Title: Protein content of fresh frozen human peritoneal tissue (rows 1–161 of 322)

Pieces of human peritoneum, the thin serous membrane lining the abdominal cavity, were collected in a healthy or non-cancerous state, frozen fresh, and analysed by shotgun proteomics. The peritoneum is a single layer of mesothelial cells on a connective-tissue base that carries blood vessels, fat and immune cells. Such tissue serves as a baseline for studying peritoneal disease, including the spread of colon, stomach and liver cancers to this lining. The samples are described only as non-cancerous and may come from patients with cancer elsewhere.

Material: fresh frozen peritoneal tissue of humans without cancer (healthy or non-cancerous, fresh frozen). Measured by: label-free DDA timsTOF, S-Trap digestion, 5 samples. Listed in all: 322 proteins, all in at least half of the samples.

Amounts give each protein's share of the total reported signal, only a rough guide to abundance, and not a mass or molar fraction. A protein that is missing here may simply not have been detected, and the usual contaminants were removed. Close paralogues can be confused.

1. ALB; 18%
2. HBB; 16%
3. HBA1; 9.6%
4. COL1A1; 7.7%
5. COL6A3; 4.1%
6. IGKC; 3.3%
7. COL1A2; 3.2%
8. SERPINA1; 2.2%
9. ACTA2/ACTG2; 1.7%
10. IGHG1; 1.6%
11. C3; 1.4%
12. H4C1; 1.4%
13. DCN; 1.3%
14. COL14A1; 1.3%
15. ACTG1; 1.2%
16. COL6A1; 1.1%
17. VIM; 1%
18. TF; 0.98%
19. ANXA2/ANXA2P2; 0.94%
20. APOA1; 0.94%
21. FABP4; 0.86%
22. H2AC6/H2AC25/H2AC4/…; 0.71%
23. CA1; 0.69%
24. IGLC2/IGLC3/IGLC6; 0.64%
25. A2M; 0.62%
26. H1-4; 0.58%
27. LUM; 0.56%
28. COL6A2; 0.42%
29. ADH1B/ADH1A/ADH1C; 0.4%
30. LMNA; 0.39%
31. FGG; 0.38%
32. UBC/UBB/RPS27A/…; 0.35%
33. COL3A1; 0.35%
34. TUBA1B; 0.31%
35. H2BC13/H2BC9/H2BC15/…; 0.31%
36. APCS; 0.28%
37. GAPDH; 0.27%
38. MYH9; 0.27%
39. HPX; 0.25%
40. TTR; 0.25%
41. CAVIN1; 0.24%
42. FGA; 0.24%
43. C4B; 0.23%
44. GSN; 0.22%
45. SLC4A1; 0.21%
46. FLNA; 0.2%
47. ANXA1; 0.2%
48. HSPA8; 0.19%
49. AHNAK; 0.19%
50. HP; 0.19%
51. BGN; 0.18%
52. HBD; 0.17%
53. SERPINA3; 0.17%
54. AOC3; 0.17%
55. ALDH2; 0.16%
56. HSPA5; 0.16%
57. IGHG2; 0.16%, found in 4 of 5
58. EEF1A1/EEF1A1P5; 0.16%
59. PLIN1; 0.16%
60. HSPG2; 0.15%, found in 4 of 5
61. HSP90AB1; 0.15%
62. APOB; 0.15%
63. ENO1; 0.15%
64. FGB; 0.14%
65. HSPA1A/HSPA1B; 0.14%
66. OGN; 0.13%
67. TKT; 0.13%
68. ANXA5; 0.12%
69. VAT1; 0.12%
70. ANXA6; 0.12%, found in 4 of 5
71. TPI1; 0.12%
72. SERPINC1; 0.12%
73. IGHG3; 0.12%, found in 4 of 5
74. GPI; 0.11%
75. IGHM; 0.11%
76. LDHB; 0.1%
77. FN1; 0.1%
78. H3-7/H3C1/H3-3A/…; 0.1%
79. MYO1C; 0.1%
80. EHD2; 0.098%
81. CAT; 0.096%
82. IGHA1; 0.094%
83. DPYSL3; 0.091%
84. GPD1; 0.089%
85. CP; 0.089%
86. TNXB; 0.089%, found in 4 of 5
87. ALDH1A1; 0.087%
88. GNAI2; 0.086%
89. HSP90B1; 0.086%
90. CAV1; 0.084%
91. TLN1; 0.08%
92. TUBB4B; 0.08%
93. ATP5F1A; 0.078%
94. PKM; 0.078%, found in 4 of 5
95. ATP5F1B; 0.077%
96. CA2; 0.077%
97. VCL; 0.075%
98. PRDX2; 0.073%
99. MSN; 0.069%
100. SPTBN1; 0.066%
101. RPLP0/RPLP0P6; 0.066%
102. CFB; 0.065%
103. HADHA; 0.065%
104. IGHG4; 0.059%, found in 4 of 5
105. PRDX1; 0.059%
106. APOE; 0.058%
107. ACTA1; 0.057%
108. COL12A1; 0.056%
109. PGK1; 0.055%
110. PFN1; 0.053%
111. KRT19; 0.052%
112. HNRNPD; 0.052%
113. PLIN4; 0.051%, found in 4 of 5
114. HSPB1; 0.051%
115. ASPN; 0.05%, found in 4 of 5
116. H1-0; 0.05%, found in 3 of 5
117. ORM1; 0.049%
118. F13A1; 0.048%
119. PRELP; 0.048%
120. CFL1; 0.047%
121. YWHAZ; 0.047%
122. ITIH2; 0.046%
123. TUBB; 0.046%, found in 4 of 5
124. LDHA; 0.045%
125. CD36; 0.044%, found in 4 of 5
126. PDIA3; 0.044%, found in 4 of 5
127. DPYSL2; 0.042%
128. PLEC; 0.041%, found in 4 of 5
129. APOA4; 0.041%
130. HBG2/HBG1; 0.04%, found in 4 of 5
131. VTN; 0.04%, found in 3 of 5
132. HNRNPA2B1; 0.039%, found in 4 of 5
133. ACTN1; 0.038%
134. ACTN4; 0.038%
135. PPIA; 0.038%, found in 3 of 5
136. VCP; 0.037%
137. SPTAN1; 0.037%, found in 4 of 5
138. UBA1; 0.037%, found in 4 of 5
139. KRT8; 0.036%
140. PPIB; 0.036%, found in 4 of 5
141. MYH10; 0.036%
142. IDH1; 0.036%
143. EPB42; 0.036%, found in 3 of 5
144. YWHAE; 0.035%
145. ANXA3; 0.034%, found in 4 of 5
146. ALDOA; 0.033%
147. CALD1; 0.032%, found in 4 of 5
148. IGHV3-7/IGHV3-48/IGHV3-11/…; 0.032%
149. FASN; 0.032%, found in 4 of 5
150. LGALS1; 0.032%, found in 4 of 5
151. ACAA2; 0.031%
152. ARHGDIA; 0.03%, found in 3 of 5
153. ANK1; 0.03%
154. ITIH4; 0.03%
155. HSP90AA1; 0.029%
156. SERPINH1; 0.029%
157. RAN; 0.029%, found in 3 of 5
158. TGFBI; 0.028%, found in 4 of 5
159. RAC1/RAC2; 0.028%, found in 4 of 5
160. TAGLN; 0.028%, found in 3 of 5
161. ITIH1; 0.026%, found in 4 of 5

Plasma and blood proteins rank high, led by albumin, haemoglobin chains, immunoglobulins and complement C3, which reflects the blood the tissue holds. Fibrillar collagens (types I and III), microfibrillar collagen VI, the FACIT collagen XIV and the proteoglycans decorin, lumican and biglycan are also prominent, along with adipocyte FABP4 from the fat in the tissue. The mesothelial keratin KRT19 is detected at a much lower level and the caveolar protein CAVIN1 at a modest one, so blood and stroma outweigh the mesothelial lining in this material.